**phoP, Two component system DNA-binding transcriptional dual regulator, Pseudomonas putida**

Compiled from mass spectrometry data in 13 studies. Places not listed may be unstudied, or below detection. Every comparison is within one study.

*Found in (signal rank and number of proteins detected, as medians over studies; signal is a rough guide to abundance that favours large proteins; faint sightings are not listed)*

cultured cells: rank 440 of 2000 (13 studies, middle half 390 to 880)

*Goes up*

L-malate added to D-alanine vs D-alanine alone, in engineered Pseudomonas putida KT2440 strain grown in M9 minimal medium: 3.3× (n=3)
isoprenol vs no isoprenol, in Pseudomonas putida KT2440 strain HGL0496 cultured in M9 glucose medium: 4.1× (n=3)
isoprenol vs no isoprenol, in Pseudomonas putida KT2440 strain HGL0500 cultured in M9 glucose medium: 4.6× (n=3)
isoprenol vs no isoprenol, in Pseudomonas putida KT2440 strain HGL0638 cultured in M9 glucose medium: 4.4× (n=3)
isoprenol vs no isoprenol, in Pseudomonas putida KT2440 strain HGL0640 cultured in M9 glucose medium: 4.4× (n=3)
high sugar mixture vs glucose minimal medium, evolved strain LSM1, in cells of engineered Pseudomonas putida KT2440 strains: 1.8× (n=4)
48 h vs 8 h in deepwell plates, in Pseudomonas putida KT2440 engineered strain 2595: 2× (n=3)
48 h vs 8 h in tubes, in Pseudomonas putida KT2440 engineered strain 2595: 2.9× (n=3)
CRISPRi PP_0368+PP_0751+PP_4189 vs control strain, in Pseudomonas putida KT2440 CRISPRi strains engineered for isoprenol production: 1.5× (n=3)
acetate vs glucose as sole carbon source, in rhamnolipid-producing Pseudomonas putida JAG1 (KT2440 derivative) cells grown in M9 mineral medium: 1.5× (n=5)

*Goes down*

CRISPRi of PP_0813, PP_0814, PP_1769 vs control strain, in Pseudomonas putida KT2440 isoprenol-producing CRISPRi strains: 5.4× (n=3)
CRISPRi PP_0368+PP_0751+PP_0812+PP_0815 vs control strain, in Pseudomonas putida KT2440 CRISPRi strains engineered for isoprenol production: 2.3× (n=3)
CRISPRi PP_0368+PP_0751+PP_0812 vs control strain, in Pseudomonas putida KT2440 CRISPRi strains engineered for isoprenol production: 1.5× (n=3)
CRISPRi PP_0368+PP_0812+PP_0813+PP_0815 vs control strain, in Pseudomonas putida KT2440 CRISPRi strains engineered for isoprenol production: 2.6× (n=3)
CRISPRi PP_0368+PP_0812+PP_0815+PP_2136 vs control strain, in Pseudomonas putida KT2440 CRISPRi strains engineered for isoprenol production: 2.5× (n=3); this study has 4 more such comparisons
0.5 uM PQQ vs DMSO, start-phase culture, in Pseudomonas putida KT2440 cells: 1.7× (n=4)
50 uM PQQ vs DMSO, start-phase culture, in Pseudomonas putida KT2440 cells: 1.7× (n=4)
acetate-evolved clone vs parental strain, both grown in 100 mM acetate, in genome-reduced Pseudomonas putida KT2440 SEM1.4 cells grown on acetate minimal medium: 3.2× (n=4)
gacA E197K and fabB L77P double mutant vs parental strain, both grown in 100 mM acetate, in genome-reduced Pseudomonas putida KT2440 SEM1.4 cells grown on acetate minimal medium: 2.5× (n=4)